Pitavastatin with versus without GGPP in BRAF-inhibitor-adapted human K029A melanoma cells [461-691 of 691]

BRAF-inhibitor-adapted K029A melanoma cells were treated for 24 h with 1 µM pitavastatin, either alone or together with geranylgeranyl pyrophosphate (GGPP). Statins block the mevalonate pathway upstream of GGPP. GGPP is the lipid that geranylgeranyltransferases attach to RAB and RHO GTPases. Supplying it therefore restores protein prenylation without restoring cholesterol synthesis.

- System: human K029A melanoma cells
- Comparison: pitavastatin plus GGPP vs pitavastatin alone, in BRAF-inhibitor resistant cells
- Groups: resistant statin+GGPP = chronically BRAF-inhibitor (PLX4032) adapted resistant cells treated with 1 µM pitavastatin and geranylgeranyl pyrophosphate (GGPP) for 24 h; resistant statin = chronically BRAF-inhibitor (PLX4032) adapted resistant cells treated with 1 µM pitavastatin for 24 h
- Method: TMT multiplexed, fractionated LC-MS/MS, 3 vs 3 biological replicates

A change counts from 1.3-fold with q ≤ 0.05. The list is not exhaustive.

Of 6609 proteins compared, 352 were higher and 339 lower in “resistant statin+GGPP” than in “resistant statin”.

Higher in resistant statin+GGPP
gene	protein	fold
ZNF724	Zinc finger protein 724	1.4x
CEP57	Centrosomal protein of 57 kDa	1.4x
TXLNG	Gamma-taxilin	1.4x
LARP4	La-related protein 4	1.4x
FPGS	Folylpolyglutamate synthase, mitochondrial	1.4x
C12orf57	Protein C10	1.4x
ECD	Protein ecdysoneless homolog	1.4x
MID1IP1	Mid1-interacting protein 1	1.4x
PRIM2	DNA primase large subunit	1.4x
DIS3L	DIS3-like exonuclease 1	1.4x
JPT2	Jupiter microtubule associated homolog 2	1.4x
DYNC2I2	Cytoplasmic dynein 2 intermediate chain 2	1.4x
CFAP97	Cilia- and flagella-associated protein 97	1.4x
FANCB	Fanconi anemia group B protein	1.4x
TIMELESS	Protein timeless homolog	1.4x
RAB29	Ras-related protein Rab-7L1	1.4x
TRMT112	Multifunctional methyltransferase subunit TRM112-like protein	1.4x
THAP4	Peroxynitrite isomerase THAP4	1.4x
CDK1	Cell division cycle 2, G1 to S and G2 to M, isoform CRA_a	1.4x
MYBL2	Myb-related protein B	1.4x
CDC42EP3	Cdc42 effector protein 3	1.4x
IPPK	Inositol-pentakisphosphate 2-kinase	1.4x
MAD2L1	Mitotic spindle assembly checkpoint protein MAD2A	1.4x
CTSC	Dipeptidyl peptidase 1	1.4x
TIPIN	TIMELESS-interacting protein	1.4x
MASTL	Serine/threonine-protein kinase greatwall	1.4x
UBE2E1	Ubiquitin-conjugating enzyme E2 E1	1.4x
FAM111A	Serine protease FAM111A	1.4x
PLIN2	Perilipin-2	1.4x
ABCF2	ATP-binding cassette sub-family F member 2	1.4x
MAT2A	S-adenosylmethionine synthase isoform type-2	1.4x
DCTPP1	dCTP pyrophosphatase 1	1.4x
ORMDL2	ORM1-like protein 2	1.4x
SPINDOC	Spindlin interactor and repressor of chromatin-binding protein	1.3x
STEEP1	STING ER exit protein	1.3x
CCDC14	Coiled-coil domain-containing protein 14	1.3x
POLA1	DNA polymerase	1.3x
PDLIM2	PDZ and LIM domain protein 2	1.3x
YAE1	Protein YAE1 homolog	1.3x
SMURF2	E3 ubiquitin-protein ligase SMURF2	1.3x
H1-1	Histone H1.1	1.3x
PINX1	PIN2/TERF1-interacting telomerase inhibitor 1	1.3x
TGS1	Trimethylguanosine synthase	1.3x
TUBE1	Tubulin epsilon chain	1.3x
TSEN34	tRNA-splicing endonuclease subunit Sen34	1.3x
THUMPD2	U6 snRNA (guanine-N(2))-methyltransferase THUMPD2	1.3x
SRGAP1	SLIT-ROBO Rho GTPase-activating protein 1	1.3x
GGA2	ADP-ribosylation factor-binding protein GGA2	1.3x
ANKRD40	Ankyrin repeat domain-containing protein 40	1.3x
FAM204A	Protein FAM204A	1.3x
SHROOM2	Protein Shroom2	1.3x
PDCD2	Programmed cell death protein 2	1.3x
BUD23	18S rRNA (guanine-N(7))-methyltransferase	1.3x
PSAT1	Phosphoserine aminotransferase	1.3x
H7BYZ3	EF-hand domain-containing protein	1.3x
MGLL	Monoglyceride lipase	1.3x
PM20D2	Xaa-Arg dipeptidase	1.3x
RAB34	Ras-related protein Rab-34	1.3x
GNAI1	Guanine nucleotide-binding protein G(i) subunit alpha-1	1.3x
TGM2	Protein-glutamine gamma-glutamyltransferase 2	1.3x
CCDC86	Coiled-coil domain-containing protein 86	1.3x
HAUS6	HAUS augmin-like complex subunit 6	1.3x
GAS2L3	GAS2-like protein 3	1.3x
CT45A10	Cancer/testis antigen family 45 member A10	1.3x
FANCI	Fanconi anemia group I protein	1.3x
DPH5	Diphthine methyl ester synthase	1.3x
PPME1	Protein phosphatase methylesterase 1	1.3x
CENPS	Centromere protein S	1.3x
CLNS1A	Methylosome subunit pICln	1.3x
ASNS	Asparagine synthetase [glutamine-hydrolyzing]	1.3x
ZMYM1	Zinc finger MYM-type protein 1	1.3x
TRIM14	Tripartite motif-containing protein 14	1.3x
CDC34	Ubiquitin-conjugating enzyme E2 R1	1.3x
RANGAP1	Ran GTPase-activating protein 1	1.3x
TXNDC9	Thioredoxin domain-containing protein 9	1.3x
RABGGTB	Geranylgeranyl transferase type-2 subunit beta	1.3x
H1-2	Histone H1.2	1.3x
DOHH	Deoxyhypusine hydroxylase	1.3x
CEP192	Centrosomal protein of 192 kDa	1.3x
RNF114	E3 ubiquitin-protein ligase RNF114	1.3x
FANCA	Fanconi anemia group A protein	1.3x
GJA9-MYCBP	c-Myc-binding protein	1.3x
RAD1	Cell cycle checkpoint protein RAD1	1.3x
VMA21	Vacuolar ATPase assembly integral membrane protein VMA21	1.3x
HAUS1	HAUS augmin-like complex subunit 1	1.3x
EDRF1	Erythroid differentiation-related factor 1	1.3x
DFFA	DNA fragmentation factor subunit alpha	1.3x
RRN3	RNA polymerase I-specific transcription initiation factor RRN3	1.3x
TCEAL4	Transcription elongation factor A protein-like 4	1.3x
ZNHIT6	Box C/D snoRNA protein 1	1.3x
RHPN2	Rhophilin-2	1.3x
PTPN14	Tyrosine-protein phosphatase non-receptor type 14	1.3x
BLM	RecQ-like DNA helicase BLM	1.3x
LONP2	Lon protease homolog 2, peroxisomal	1.3x
MTRR	Methionine synthase reductase	1.3x
POLK	DNA polymerase kappa	1.3x
TEX30	Testis-expressed protein 30	1.3x
PDCL3	Phosducin-like protein 3	1.3x
DDX49	Probable ATP-dependent RNA helicase DDX49	1.3x
ZNF420	Zinc finger protein 420	1.3x
SYDE1	Rho GTPase-activating protein SYDE1	1.3x
METTL2B	tRNA N(3)-cytidine methyltransferase METTL2B	1.3x
BOD1	Biorientation of chromosomes in cell division protein 1	1.3x
WEE1	Wee1-like protein kinase	1.3x
SUPT6H	Transcription elongation factor SPT6	1.3x
CKAP2L	Cytoskeleton-associated protein 2-like	1.3x
MMADHC	Methylmalonic aciduria and homocystinuria type D protein, mitochondrial	1.3x
HECTD1	E3 ubiquitin-protein ligase HECTD1	1.3x
HROB	Homologous recombination OB-fold protein	1.3x
FANCD2	Fanconi anemia group D2 protein	1.3x
PASK	PAS domain-containing serine/threonine-protein kinase	1.3x
NLE1	Notchless protein homolog 1	1.3x
ARPP19	cAMP-regulated phosphoprotein 19	1.3x
MTPN	Myotrophin	1.3x
TCF12	Transcription factor 12	1.3x
PTP4A2	Protein tyrosine phosphatase type IVA 2	1.3x
SIPA1L3	Signal-induced proliferation-associated 1-like protein 3	1.3x
PHF20	PHD finger protein 20	1.3x
SLC7A6OS	Probable RNA polymerase II nuclear localization protein SLC7A6OS	1.3x
CHORDC1	Cysteine and histidine-rich domain-containing protein 1	1.3x
DNMT1	DNA (cytosine-5)-methyltransferase 1	1.3x
RAB3C	Ras-related protein Rab-3C	1.3x

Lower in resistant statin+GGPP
symbol	protein name	fold
MAP1B	Microtubule-associated protein 1B	1.4x
SLFN5	Schlafen family member 5	1.4x
NOL4L	Nucleolar protein 4-like	1.4x
TST	Thiosulfate sulfurtransferase	1.4x
ARFGEF1	Brefeldin A-inhibited guanine nucleotide-exchange protein 1	1.4x
SSH3	Protein phosphatase Slingshot homolog 3	1.4x
FSTL1	Follistatin-related protein 1	1.4x
ZNF608	Zinc finger protein 608	1.4x
SYTL2	Synaptotagmin-like protein 2	1.4x
TRIM2	Tripartite motif-containing protein 2	1.4x
CLYBL	Citramalyl-CoA lyase, mitochondrial	1.4x
RNF24	RING finger protein 24	1.4x
CXADR	Coxsackievirus and adenovirus receptor	1.4x
FARP1	FERM, ARHGEF and pleckstrin domain-containing protein 1	1.4x
LRP8	Low-density lipoprotein receptor-related protein 8	1.4x
HELZ2	3'-5' exoribonuclease HELZ2	1.4x
MAP1LC3B	Microtubule-associated protein 1 light chain 3 beta	1.4x
FUT8	Alpha-(1,6)-fucosyltransferase	1.4x
NME3	Nucleoside diphosphate kinase 3	1.4x
SSH1	Protein phosphatase Slingshot homolog 1	1.4x
GDF15	Growth/differentiation factor 15	1.4x
CYB5R2	NADH-cytochrome b5 reductase 2	1.4x
STING1	Stimulator of interferon genes protein	1.4x
LTBR	Tumor necrosis factor receptor superfamily member 3	1.4x
HDAC4	Histone deacetylase 4	1.4x
WIPI1	WD repeat domain phosphoinositide-interacting protein 1	1.4x
ROBO1	Roundabout homolog 1	1.4x
SPPL2B	Signal peptide peptidase-like 2B	1.4x
ERLEC1	Endoplasmic reticulum lectin 1	1.4x
TEP1	Telomerase protein component 1	1.4x
DNMT3A	DNA (cytosine-5)-methyltransferase 3A	1.4x
MGAT4B	Alpha-1,3-mannosyl-glycoprotein 4-beta-N-acetylglucosaminyltransferase B	1.4x
CNP	2',3'-cyclic-nucleotide 3'-phosphodiesterase	1.4x
EFNB2	Ephrin-B2	1.3x
DNASE1L1	Deoxyribonuclease-1-like 1	1.3x
TNFRSF10B	Tumor necrosis factor receptor superfamily member 10B	1.3x
ZFTRAF1	Zinc finger TRAF-type-containing protein 1	1.3x
TGFBR2	TGF-beta receptor type-2	1.3x
SERINC3	Serine incorporator 3	1.3x
HMGA1	High mobility group protein HMG-I/HMG-Y	1.3x
MRC2	C-type mannose receptor 2	1.3x
KDM4B	Lysine-specific demethylase 4B	1.3x
FERMT1	Fermitin family homolog 1	1.3x
TSPAN14	Tetraspanin-14	1.3x
SERINC1	Serine incorporator 1	1.3x
CIC	Protein capicua homolog	1.3x
INSR	Insulin receptor	1.3x
ZBTB38	Zinc finger and BTB domain-containing protein 38	1.3x
TMLHE	Trimethyllysine dioxygenase, mitochondrial	1.3x
AHNAK2	Protein AHNAK2	1.3x
SLC52A2	Solute carrier family 52, riboflavin transporter, member 2	1.3x
SERPINF1	Pigment epithelium-derived factor	1.3x
FOXO1	Forkhead box protein O1	1.3x
JUND	Transcription factor JunD	1.3x
BCKDHB	2-oxoisovalerate dehydrogenase subunit beta, mitochondrial	1.3x
ATP9A	Probable phospholipid-transporting ATPase IIA	1.3x
CHSY1	Chondroitin sulfate synthase 1	1.3x
IGSF8	Immunoglobulin superfamily member 8	1.3x
B4GAT1	Beta-1,4-glucuronyltransferase 1	1.3x
FN3K	Fructosamine-3-kinase	1.3x
CD46	Membrane cofactor protein	1.3x
TTYH3	Protein tweety homolog 3	1.3x
DHRS1	Dehydrogenase/reductase SDR family member 1	1.3x
RELL1	RELT-like protein 1	1.3x
ANXA4	Annexin A4	1.3x
SELENOS	Selenoprotein S	1.3x
YPEL5	Protein yippee-like 5	1.3x
DCBLD2	Discoidin, CUB and LCCL domain-containing protein 2	1.3x
AMOTL1	Angiomotin-like protein 1	1.3x
ENDOD1	Endonuclease domain-containing 1 protein	1.3x
COX5B	Cytochrome c oxidase subunit 5B, mitochondrial	1.3x
PAGE5	P antigen family member 5	1.3x
USP53	Ubiquitin carboxyl-terminal hydrolase 53	1.3x
SEMA3A	Semaphorin-3A	1.3x
MAVS	Mitochondrial antiviral-signaling protein	1.3x
NAT14	Probable N-acetyltransferase 14	1.3x
ANO1	Anoctamin-1	1.3x
RHOA	Transforming protein RhoA	1.3x
LMNA	Prelamin-A/C	1.3x
CDKN1B	Cyclin-dependent kinase inhibitor 1B	1.3x
ZFYVE1	Zinc finger FYVE domain-containing protein 1	1.3x
CIB1	Calcium and integrin-binding protein 1	1.3x
RETSAT	All-trans-retinol 13,14-reductase	1.3x
TGFB1	Transforming growth factor beta-1 proprotein	1.3x
MARF1	Meiosis regulator and mRNA stability factor 1	1.3x
SVIL	Supervillin	1.3x
NOTCH2	Neurogenic locus notch homolog protein 2	1.3x
ITPRID2	Protein ITPRID2	1.3x
KIAA0319L	Dyslexia-associated protein KIAA0319-like protein	1.3x
ESYT1	Extended synaptotagmin-1	1.3x
SPRY2	Protein sprouty homolog 2	1.3x
PHLDA3	Pleckstrin homology-like domain family A member 3	1.3x
RHOC	Rho-related GTP-binding protein RhoC	1.3x
ACSF2	Medium-chain acyl-CoA ligase ACSF2, mitochondrial	1.3x
SLC35A5	UDP-sugar transporter protein SLC35A5	1.3x
MYADM	Myeloid-associated differentiation marker	1.3x
CD58	Lymphocyte function-associated antigen 3	1.3x
TIAM1	Rho guanine nucleotide exchange factor TIAM1	1.3x
UBE2F	NEDD8-conjugating enzyme UBE2F	1.3x
LMTK2	Serine/threonine-protein kinase LMTK2	1.3x
PCCA	Propionyl-CoA carboxylase alpha chain, mitochondrial	1.3x
PLEKHB2	Pleckstrin homology domain-containing family B member 2	1.3x
RASA1	Ras GTPase-activating protein 1	1.3x
REEP3	Receptor expression-enhancing protein 3	1.3x
NLRX1	NLR family member X1	1.3x
MFAP3	Microfibril-associated glycoprotein 3	1.3x
SERPINB1	Leukocyte elastase inhibitor	1.3x
TNFRSF21	Tumor necrosis factor receptor superfamily member 21	1.3x
PCDHGB2	Protocadherin gamma-B2	1.3x